## Mus musculus Malignant fibrous histiocytoma-amplified sequence 1 homolog (Mfhas1)

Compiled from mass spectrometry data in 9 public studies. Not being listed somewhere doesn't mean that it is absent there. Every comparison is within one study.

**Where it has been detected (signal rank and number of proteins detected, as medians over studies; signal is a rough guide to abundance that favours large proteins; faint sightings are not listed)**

* forearm bone: #800 of 6400 (1 study)
* pelvis: #830 of 6100 (1 study)
* femur: #880 of 6200 (1 study)
* calvaria: #890 of 4600 (1 study)
* B cells: #4000 of 7500 (1 study)
* hippocampus: #4600 of 7300 (2 studies, 4600 to 4700)
* primary neurons: #5200 of 9200 (1 study)
* retina: #4900 of 7300 (1 study)
* brain: #6600 of 11000 (1 study)
* kidney: #6700 of 11000 (1 study)

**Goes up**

* 50 nM rapamycin (40 h) vs DMSO in Ctu1 knockout cells, in mouse EPP2 pancreatic cancer cells with doxycycline-induced Cas9: 1.7× (n=5)

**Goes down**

* DSS colitis day 80 vs healthy, in decellularized extracellular matrix of colon from mice: 2.8× (n=5)